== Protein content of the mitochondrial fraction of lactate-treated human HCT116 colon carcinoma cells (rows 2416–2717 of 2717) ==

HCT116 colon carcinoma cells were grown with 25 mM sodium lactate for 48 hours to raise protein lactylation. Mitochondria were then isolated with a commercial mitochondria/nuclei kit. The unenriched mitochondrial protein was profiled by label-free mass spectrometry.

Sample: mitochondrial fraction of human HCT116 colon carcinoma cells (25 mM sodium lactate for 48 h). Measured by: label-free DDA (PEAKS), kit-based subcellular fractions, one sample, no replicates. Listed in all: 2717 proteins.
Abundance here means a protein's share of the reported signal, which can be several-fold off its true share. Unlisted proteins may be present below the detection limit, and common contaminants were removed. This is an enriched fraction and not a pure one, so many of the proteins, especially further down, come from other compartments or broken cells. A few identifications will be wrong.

2416. TRUB1, Pseudouridylate synthase TRUB1; 1.9 ppm
2417. ATG3, Ubiquitin-like-conjugating enzyme ATG3; 1.9 ppm
2418. DCXR, L-xylulose reductase; 1.9 ppm
2419. TBCD, Tubulin-specific chaperone D; 1.9 ppm
2420. DNAJC8, DnaJ homolog subfamily C member 8; 1.9 ppm
2421. MRM1, rRNA methyltransferase 1, mitochondrial; 1.9 ppm
2422. TMEM30A, Cell cycle control protein 50A; 1.9 ppm
2423. PKP4, Plakophilin-4; 1.9 ppm
2424. LRPAP1, Alpha-2-macroglobulin receptor-associated protein; 1.9 ppm
2425. FAM98A, Protein FAM98A; 1.9 ppm
2426. RHBDD1, Rhomboid-related protein 4; 1.9 ppm
2427. MSLN, Mesothelin; 1.9 ppm
2428. DNAJB12, DnaJ homolog subfamily B member 12; 1.9 ppm
2429. HERC2, E3 ubiquitin-protein ligase HERC2; 1.9 ppm
2430. NT5DC2, 5'-nucleotidase domain-containing protein 2; 1.9 ppm
2431. NARS2, Asparaginyl-tRNA synthetase; 1.9 ppm
2432. RABL3, Rab-like protein 3; 1.9 ppm
2433. ACAA2, 3-ketoacyl-CoA thiolase, mitochondrial; 1.8 ppm
2434. NGFR, Tumor necrosis factor receptor superfamily member 16; 1.8 ppm
2435. MST1R, Macrophage-stimulating protein receptor; 1.8 ppm
2436. GABARAPL2, Gamma-aminobutyric acid receptor-associated protein-like 2; 1.8 ppm
2437. TMEM259, Membralin; 1.8 ppm
2438. CARHSP1, Calcium-regulated heat-stable protein 1; 1.8 ppm
2439. UBE2E1, Ubiquitin-conjugating enzyme E2 E1; 1.8 ppm
2440. OSBPL5, Oxysterol-binding protein-related protein 5; 1.8 ppm
2441. TBC1D9B, TBC1 domain family member 9B; 1.8 ppm
2442. GPAA1, GPI-anchor transamidase component GPAA1; 1.8 ppm
2443. DIABLO, Diablo IAP-binding mitochondrial protein; 1.8 ppm
2444. TBCE, Tubulin-specific chaperone E; 1.8 ppm
2445. AKAP9, A-kinase anchor protein 9; 1.8 ppm
2446. RBM42, RNA-binding protein 42; 1.8 ppm
2447. HGS, Hepatocyte growth factor-regulated tyrosine kinase substrate; 1.8 ppm
2448. SMC4, Structural maintenance of chromosomes protein 4; 1.7 ppm
2449. ACADS, Short-chain specific acyl-CoA dehydrogenase, mitochondrial; 1.7 ppm
2450. GLRX, Glutaredoxin-1; 1.7 ppm
2451. MAPT, Microtubule-associated protein tau; 1.7 ppm
2452. CTNNBL1, Beta-catenin-like protein 1; 1.7 ppm
2453. AKR1B1, Aldo-keto reductase family 1 member B1; 1.7 ppm
2454. SLC35F2, Solute carrier family 35 member F2; 1.7 ppm
2455. SORBS3, Vinexin; 1.7 ppm
2456. BCAM, Basal cell adhesion molecule; 1.7 ppm
2457. PHC2, Polyhomeotic-like protein 2; 1.7 ppm
2458. SEC11C, Signal peptidase complex catalytic subunit SEC11C; 1.7 ppm
2459. IRF2BP1, Interferon regulatory factor 2-binding protein 1; 1.7 ppm
2460. FUT8, Alpha-(1,6)-fucosyltransferase; 1.7 ppm
2461. MARK2, Serine/threonine-protein kinase MARK2; 1.6 ppm
2462. H2BC19P, Putative histone H2B type 2-D; 1.6 ppm
2463. H2BC20P, Putative histone H2B type 2-C; 1.6 ppm
2464. SLC7A2, Cationic amino acid transporter 2; 1.6 ppm
2465. SLC7A1, High affinity cationic amino acid transporter 1; 1.6 ppm
2466. PLPP1, Phospholipid phosphatase 1; 1.6 ppm
2467. ARPC5L, Actin-related protein 2/3 complex subunit 5-like protein; 1.6 ppm
2468. TTC4, Tetratricopeptide repeat protein 4; 1.6 ppm
2469. SLC12A4, Solute carrier family 12 member 4; 1.6 ppm
2470. IGBP1, Immunoglobulin-binding protein 1; 1.6 ppm
2471. CPVL, Probable serine carboxypeptidase CPVL; 1.6 ppm
2472. WASL, Actin nucleation-promoting factor WASL; 1.6 ppm
2473. DYNLT1, Dynein light chain Tctex-type 1; 1.6 ppm
2474. CDA, Cytidine deaminase; 1.6 ppm
2475. L1CAM, Neural cell adhesion molecule L1; 1.6 ppm
2476. STRIP1, Striatin-interacting protein 1; 1.6 ppm
2477. BCKDHA, 2-oxoisovalerate dehydrogenase subunit alpha, mitochondrial; 1.6 ppm
2478. DNAJC9, DnaJ homolog subfamily C member 9; 1.6 ppm
2479. YTHDF3, YTH domain-containing family protein 3; 1.6 ppm
2480. AARSD1, Alanyl-tRNA editing protein Aarsd1; 1.6 ppm
2481. CMAS, N-acylneuraminate cytidylyltransferase; 1.5 ppm
2482. CPNE7, Copine-7; 1.5 ppm
2483. NOTCH1, Neurogenic locus notch homolog protein 1; 1.5 ppm
2484. PDCD2L, Programmed cell death protein 2-like; 1.5 ppm
2485. SLC4A2, Anion exchange protein 2; 1.5 ppm
2486. GGCX, Vitamin K-dependent gamma-carboxylase; 1.5 ppm
2487. BROX, BRO1 domain-containing protein BROX; 1.5 ppm
2488. PPM1D, Protein phosphatase 1D; 1.5 ppm
2489. LARP4B, La-related protein 4B; 1.5 ppm
2490. MIEF1, Mitochondrial ribosome and complex I assembly factor AltMIEF1; 1.5 ppm
2491. TXN2, Thioredoxin, mitochondrial; 1.5 ppm
2492. PELO, Protein pelota homolog; 1.5 ppm
2493. ZC3H13, Zinc finger CCCH domain-containing protein 13; 1.5 ppm
2494. PWP1, Periodic tryptophan protein 1 homolog; 1.5 ppm
2495. PPP6C, Serine/threonine-protein phosphatase 6 catalytic subunit; 1.4 ppm
2496. TRMT1L, tRNA (guanine(27)-N(2))-dimethyltransferase; 1.4 ppm
2497. EBAG9, Receptor-binding cancer antigen expressed on SiSo cells; 1.4 ppm
2498. SHMT1, Serine hydroxymethyltransferase, cytosolic; 1.4 ppm
2499. KLC1, Kinesin light chain 1; 1.4 ppm
2500. SGPP1, Sphingosine-1-phosphate phosphatase 1; 1.4 ppm
2501. NOTCH3, Neurogenic locus notch homolog protein 3; 1.4 ppm
2502. TRIP12, E3 ubiquitin-protein ligase TRIP12; 1.4 ppm
2503. PPP2R5C, Serine/threonine-protein phosphatase 2A 56 kDa regulatory subunit gamma isoform; 1.4 ppm
2504. CCDC137, Coiled-coil domain-containing protein 137; 1.4 ppm
2505. PLSCR3, Phospholipid scramblase 3; 1.4 ppm
2506. GLRX5, Glutaredoxin-related protein 5, mitochondrial; 1.4 ppm
2507. RHOB, Rho-related GTP-binding protein RhoB; 1.4 ppm
2508. PURA, Transcriptional activator protein Pur-alpha; 1.4 ppm
2509. NR2F1, COUP transcription factor 1; 1.4 ppm
2510. HMGCL, Hydroxymethylglutaryl-CoA lyase, mitochondrial; 1.4 ppm
2511. TBK1, Serine/threonine-protein kinase TBK1; 1.3 ppm
2512. SEC24C, Protein transport protein Sec24C; 1.3 ppm
2513. VPS37B, Vacuolar protein sorting-associated protein 37B; 1.3 ppm
2514. SRC, Proto-oncogene tyrosine-protein kinase Src; 1.3 ppm
2515. ASMTL, Probable bifunctional dTTP/UTP pyrophosphatase/methyltransferase protein; 1.3 ppm
2516. EIF2A, Eukaryotic translation initiation factor 2A; 1.3 ppm
2517. FERMT1, Fermitin family homolog 1; 1.3 ppm
2518. MAPK14, Mitogen-activated protein kinase 14; 1.3 ppm
2519. MAPK9, Mitogen-activated protein kinase 9; 1.3 ppm
2520. KCNN4, Intermediate conductance calcium-activated potassium channel protein 4; 1.3 ppm
2521. TMEM63B, Mechanosensitive cation channel TMEM63B; 1.3 ppm
2522. ABCD1, ATP-binding cassette sub-family D member 1; 1.3 ppm
2523. POLR2H, DNA-directed RNA polymerases I, II, and III subunit RPABC3; 1.3 ppm
2524. CHD1L, Chromodomain-helicase-DNA-binding protein 1-like; 1.3 ppm
2525. TJP2, Tight junction protein 2; 1.3 ppm
2526. MPZL2, Myelin protein zero-like protein 2; 1.3 ppm
2527. RBBP6, E3 ubiquitin-protein ligase RBBP6; 1.3 ppm
2528. CYP2S1, Cytochrome P450 2S1; 1.3 ppm
2529. ANKH, Mineralization regulator ANKH; 1.2 ppm
2530. AIP, AH receptor-interacting protein; 1.2 ppm
2531. NTMT1, N-terminal Xaa-Pro-Lys N-methyltransferase 1; 1.2 ppm
2532. TMEM87B, Transmembrane protein 87B; 1.2 ppm
2533. CSK, Tyrosine-protein kinase CSK; 1.2 ppm
2534. ALG12, Dol-P-Man:Man(7)GlcNAc(2)-PP-Dol alpha-1,6-mannosyltransferase; 1.2 ppm
2535. MTA3, Metastasis-associated protein MTA3; 1.2 ppm
2536. ACP2, Lysosomal acid phosphatase; 1.2 ppm
2537. GTF2F2, General transcription factor IIF subunit 2; 1.2 ppm
2538. DDX49, Probable ATP-dependent RNA helicase DDX49; 1.2 ppm
2539. PDXK, Pyridoxal kinase; 1.2 ppm
2540. TOR4A, Torsin-4A; 1.2 ppm
2541. SLC7A6, Y+L amino acid transporter 2; 1.2 ppm
2542. CLCN7, H(+)/Cl(-) exchange transporter 7; 1.2 ppm
2543. CNOT3, CCR4-NOT transcription complex subunit 3; 1.2 ppm
2544. TEX264, Testis-expressed protein 264; 1.2 ppm
2545. POU2F1, POU domain, class 2, transcription factor 1; 1.2 ppm
2546. DIPK2A, Divergent protein kinase domain 2A; 1.2 ppm
2547. GATAD2B, Transcriptional repressor p66-beta; 1.2 ppm
2548. METTL14, N(6)-adenosine-methyltransferase non-catalytic subunit METTL14; 1.1 ppm
2549. JCAD, Junctional cadherin 5-associated protein; 1.1 ppm
2550. TSTD1, Thiosulfate:glutathione sulfurtransferase; 1.1 ppm
2551. ALG13, UDP-N-acetylglucosamine transferase subunit ALG13; 1.1 ppm
2552. ORC3, Origin recognition complex subunit 3; 1.1 ppm
2553. GOLGA7, Golgin subfamily A member 7; 1.1 ppm
2554. CHMP6, Charged multivesicular body protein 6; 1.1 ppm
2555. ADAM15, Disintegrin and metalloproteinase domain-containing protein 15; 1.1 ppm
2556. SLC11A2, Natural resistance-associated macrophage protein 2; 1.1 ppm
2557. PANX1, Pannexin-1; 1.1 ppm
2558. SLC6A6, Sodium- and chloride-dependent taurine transporter; 1.1 ppm
2559. PCDH1, Protocadherin-1; 1.1 ppm
2560. UBE2H, Ubiquitin-conjugating enzyme E2 H; 1.1 ppm
2561. PRPSAP1, Phosphoribosyl pyrophosphate synthase-associated protein 1; 1 ppm
2562. DYNLRB1, Dynein light chain roadblock-type 1; 1 ppm
2563. DPCD, Protein DPCD; 1 ppm
2564. SLC27A3, Long-chain fatty acid transport protein 3; 1 ppm
2565. PHF2, Lysine-specific demethylase PHF2; 1 ppm
2566. UCK2, Uridine-cytidine kinase 2; 1 ppm
2567. NUP42, Nucleoporin NUP42; 1 ppm
2568. PIK3C2A, Phosphatidylinositol 4-phosphate 3-kinase C2 domain-containing subunit alpha; 1 ppm
2569. TRIM47, E3 ubiquitin-protein ligase TRIM47; 1 ppm
2570. ACADSB, Short/branched chain specific acyl-CoA dehydrogenase, mitochondrial; 1 ppm
2571. TPX2, Targeting protein for Xklp2; 1 ppm
2572. ERG28, Ergosterol biosynthetic protein 28 homolog; 1 ppm
2573. UCHL3, Ubiquitin carboxyl-terminal hydrolase isozyme L3; 0.99 ppm
2574. SEPTIN6, Septin-6; 0.99 ppm
2575. PAM, Peptidyl-glycine alpha-amidating monooxygenase; 0.98 ppm
2576. WAC, WW domain-containing adapter protein with coiled-coil; 0.98 ppm
2577. HECTD1, E3 ubiquitin-protein ligase HECTD1; 0.98 ppm
2578. CFAP20, Cilia- and flagella-associated protein 20; 0.97 ppm
2579. SEC24D, Protein transport protein Sec24D; 0.97 ppm
2580. HYAL2, Hyaluronidase-2; 0.96 ppm
2581. SEC16A, Protein transport protein Sec16A; 0.96 ppm
2582. ITM2B, Integral membrane protein 2B; 0.96 ppm
2583. USP19, Ubiquitin carboxyl-terminal hydrolase 19; 0.95 ppm
2584. DAXX, Death domain-associated protein 6; 0.95 ppm
2585. NELFB, Negative elongation factor B; 0.94 ppm
2586. XPNPEP3, Xaa-Pro aminopeptidase 3; 0.93 ppm
2587. TMX4, Thioredoxin-related transmembrane protein 4; 0.93 ppm
2588. CCN1, CCN family member 1; 0.92 ppm
2589. HERC4, Probable E3 ubiquitin-protein ligase HERC4; 0.92 ppm
2590. CCDC25, Coiled-coil domain-containing protein 25; 0.91 ppm
2591. SSH3, Protein phosphatase Slingshot homolog 3; 0.91 ppm
2592. EXOSC1, Exosome complex component CSL4; 0.9 ppm
2593. PPIL1, Peptidyl-prolyl cis-trans isomerase-like 1; 0.9 ppm
2594. SLCO4A1, Solute carrier organic anion transporter family member 4A1; 0.89 ppm
2595. GPAT3, Glycerol-3-phosphate acyltransferase 3; 0.87 ppm
2596. PRKACA, cAMP-dependent protein kinase catalytic subunit alpha; 0.86 ppm
2597. MCTS1, Malignant T-cell-amplified sequence 1; 0.85 ppm
2598. PANK4, 4'-phosphopantetheine phosphatase; 0.85 ppm
2599. PDPR, Pyruvate dehydrogenase phosphatase regulatory subunit, mitochondrial; 0.85 ppm
2600. PYCR3, Pyrroline-5-carboxylate reductase 3; 0.85 ppm
2601. RNF13, E3 ubiquitin-protein ligase RNF13; 0.84 ppm
2602. WDR11, WD repeat-containing protein 11; 0.84 ppm
2603. ENDOG, Endonuclease G, mitochondrial; 0.82 ppm
2604. EFHD2, EF-hand domain-containing protein D2; 0.81 ppm
2605. SRPX, Sushi repeat-containing protein SRPX; 0.81 ppm
2606. ARL6IP4, ADP-ribosylation factor-like protein 6-interacting protein 4; 0.81 ppm
2607. EPHA1, Ephrin type-A receptor 1; 0.8 ppm
2608. ABCF3, ATP-binding cassette sub-family F member 3; 0.8 ppm
2609. PPFIBP1, Liprin-beta-1; 0.79 ppm
2610. CLASP1, CLIP-associating protein 1; 0.79 ppm
2611. THNSL1, Threonine synthase-like 1; 0.78 ppm
2612. WDFY1, WD repeat and FYVE domain-containing protein 1; 0.78 ppm
2613. SIRT3, NAD-dependent protein deacetylase sirtuin-3, mitochondrial; 0.78 ppm
2614. CAPN5, Calpain-5; 0.77 ppm
2615. TRAPPC3, Trafficking protein particle complex subunit 3; 0.77 ppm
2616. STEEP1, STING ER exit protein; 0.76 ppm
2617. PSEN2, Presenilin-2; 0.76 ppm
2618. VPS16, Vacuolar protein sorting-associated protein 16 homolog; 0.76 ppm
2619. ZNG1B, Zinc-regulated GTPase metalloprotein activator 1B; 0.72 ppm
2620. TRIP13, Pachytene checkpoint protein 2 homolog; 0.71 ppm
2621. PARVA, Alpha-parvin; 0.71 ppm
2622. RANBP6, Ran-binding protein 6; 0.71 ppm
2623. ANGEL1, Protein angel homolog 1; 0.7 ppm
2624. FBXL20, F-box/LRR-repeat protein 20; 0.7 ppm
2625. HLA-F, HLA class I histocompatibility antigen, alpha chain F; 0.69 ppm
2626. NGRN, Neugrin; 0.69 ppm
2627. RRAGC, Ras-related GTP-binding protein C; 0.68 ppm
2628. PLA2G4A, Cytosolic phospholipase A2; 0.68 ppm
2629. TBC1D15, TBC1 domain family member 15; 0.68 ppm
2630. CDK11A, Cyclin-dependent kinase 11A; 0.67 ppm
2631. SNAP29, Synaptosomal-associated protein 29; 0.67 ppm
2632. VPS45, Vacuolar protein sorting-associated protein 45; 0.66 ppm
2633. EPB41L5, Band 4.1-like protein 5; 0.62 ppm
2634. ARAF, Serine/threonine-protein kinase A-Raf; 0.62 ppm
2635. RBFOX2, RNA binding protein fox-1 homolog 2; 0.62 ppm
2636. MAP1LC3B2, Microtubule-associated protein 1 light chain 3 beta 2; 0.61 ppm
2637. MAP1LC3B, Microtubule-associated protein 1 light chain 3 beta; 0.61 ppm
2638. IPO11, Importin-11; 0.61 ppm
2639. NLRP2, NACHT, LRR and PYD domains-containing protein 2; 0.61 ppm
2640. ELP3, Elongator complex protein 3; 0.6 ppm
2641. PKN2, Serine/threonine-protein kinase N2; 0.59 ppm
2642. BCAP29, B-cell receptor-associated protein 29; 0.58 ppm
2643. HAUS7, HAUS augmin-like complex subunit 7; 0.57 ppm
2644. ORC4, Origin recognition complex subunit 4; 0.57 ppm
2645. LRRC8E, Volume-regulated anion channel subunit LRRC8E; 0.57 ppm
2646. TIGAR, Fructose-2,6-bisphosphatase TIGAR; 0.55 ppm
2647. SLC15A4, Solute carrier family 15 member 4; 0.55 ppm
2648. ARL2, ADP-ribosylation factor-like protein 2; 0.54 ppm
2649. STAT1, Signal transducer and activator of transcription 1-alpha/beta; 0.54 ppm
2650. UGCG, Ceramide glucosyltransferase; 0.53 ppm
2651. MSH2, DNA mismatch repair protein Msh2; 0.53 ppm
2652. ARHGAP29, Rho GTPase-activating protein 29; 0.53 ppm
2653. RAB22A, Ras-related protein Rab-22A; 0.51 ppm
2654. RSPRY1, RING finger and SPRY domain-containing protein 1; 0.51 ppm
2655. FAM91A1, Protein FAM91A1; 0.5 ppm
2656. DHRS4, Dehydrogenase/reductase SDR family member 4; 0.5 ppm
2657. PUS1, Pseudouridylate synthase 1 homolog; 0.49 ppm
2658. PIGO, GPI ethanolamine phosphate transferase 3, catalytic subunit; 0.49 ppm
2659. DHX38, Pre-mRNA-splicing factor ATP-dependent RNA helicase PRP16; 0.49 ppm
2660. KIAA1671, Uncharacterized protein KIAA1671; 0.47 ppm
2661. CDK5, Cyclin-dependent kinase 5; 0.47 ppm
2662. PAPSS2, Bifunctional 3'-phosphoadenosine 5'-phosphosulfate synthase 2; 0.46 ppm
2663. EXOC4, Exocyst complex component 4; 0.46 ppm
2664. AHCYL1, S-adenosylhomocysteine hydrolase-like protein 1; 0.46 ppm
2665. GLMN, Glomulin; 0.45 ppm
2666. RB1, Retinoblastoma-associated protein; 0.45 ppm
2667. IFIT5, Interferon-induced protein with tetratricopeptide repeats 5; 0.45 ppm
2668. SLC27A1, Long-chain fatty acid transport protein 1; 0.44 ppm
2669. ATP6V0A2, V-type proton ATPase 116 kDa subunit a 2; 0.44 ppm
2670. QRSL1, Glutamyl-tRNA(Gln) amidotransferase subunit A, mitochondrial; 0.43 ppm
2671. PPP2R5E, Serine/threonine-protein phosphatase 2A 56 kDa regulatory subunit epsilon isoform; 0.43 ppm
2672. ANKRD17, Ankyrin repeat domain-containing protein 17; 0.43 ppm
2673. ANKHD1, Ankyrin repeat and KH domain-containing protein 1; 0.43 ppm
2674. HIP1, Huntingtin-interacting protein 1; 0.42 ppm
2675. ATG9A, Autophagy-related protein 9A; 0.41 ppm
2676. SCFD2, Sec1 family domain-containing protein 2; 0.4 ppm
2677. EGFL7, Epidermal growth factor-like protein 7; 0.4 ppm
2678. INPP5K, Inositol polyphosphate 5-phosphatase K; 0.38 ppm
2679. TRIM13, E3 ubiquitin-protein ligase TRIM13; 0.38 ppm
2680. ARID1B, AT-rich interactive domain-containing protein 1B; 0.37 ppm
2681. CBR4, 3-oxoacyl-[acyl-carrier-protein] reductase; 0.37 ppm
2682. RSRC2, Arginine/serine-rich coiled-coil protein 2; 0.36 ppm
2683. ATG4B, Cysteine protease ATG4B; 0.36 ppm
2684. PLEKHG3, Pleckstrin homology domain-containing family G member 3; 0.36 ppm
2685. TRNT1, CCA tRNA nucleotidyltransferase 1, mitochondrial; 0.35 ppm
2686. RAP2A, Ras-related protein Rap-2a; 0.35 ppm
2687. MT1E, Metallothionein-1E; 0.34 ppm
2688. MT2A, Metallothionein-2; 0.34 ppm
2689. SH3GLB1, Endophilin-B1; 0.33 ppm
2690. CAVIN3, Caveolae-associated protein 3; 0.33 ppm
2691. ZC3H4, Zinc finger CCCH domain-containing protein 4; 0.32 ppm
2692. TMEM50B, Transmembrane protein 50B; 0.32 ppm
2693. TAOK1, Serine/threonine-protein kinase TAO1; 0.3 ppm
2694. ATXN8, Ataxin-8; 0.3 ppm
2695. FHIP2A, FHF complex subunit HOOK interacting protein 2A; 0.29 ppm
2696. CMTM4, CKLF-like MARVEL transmembrane domain-containing protein 4; 0.25 ppm
2697. TPRG1L, Tumor protein p63-regulated gene 1-like protein; 0.25 ppm
2698. USE1, Vesicle transport protein USE1; 0.24 ppm
2699. RABGAP1, Rab GTPase-activating protein 1; 0.23 ppm
2700. SEC24B, Protein transport protein Sec24B; 0.23 ppm
2701. AGAP1, Arf-GAP with GTPase, ANK repeat and PH domain-containing protein 1; 0.23 ppm
2702. HACD2, Very-long-chain (3R)-3-hydroxyacyl-CoA dehydratase 2; 0.23 ppm
2703. EHBP1, EH domain-binding protein 1; 0.23 ppm
2704. EHBP1L1, EH domain-binding protein 1-like protein 1; 0.23 ppm
2705. SEC24A, Protein transport protein Sec24A; 0.23 ppm
2706. SORT1, Sortilin; 0.21 ppm
2707. B4GALT5, Beta-1,4-galactosyltransferase 5; 0.21 ppm
2708. TNRC6B, Trinucleotide repeat-containing gene 6B protein; 0.21 ppm
2709. VPS26C, Vacuolar protein sorting-associated protein 26C; 0.2 ppm
2710. POLE, DNA polymerase epsilon catalytic subunit A; 0.16 ppm
2711. PLOD2, Procollagen-lysine,2-oxoglutarate 5-dioxygenase 2; 0.16 ppm
2712. SMYD3, Histone-lysine N-methyltransferase SMYD3; 0.14 ppm
2713. LTV1, Protein LTV1 homolog; 0.12 ppm
2714. ETNK1, Ethanolamine kinase 1; 0.1 ppm
2715. LPAR2, Lysophosphatidic acid receptor 2; 0.1 ppm
2716. CCNT1, Cyclin-T1; 0.089 ppm
2717. SLC35A1, CMP-sialic acid transporter; 0.086 ppm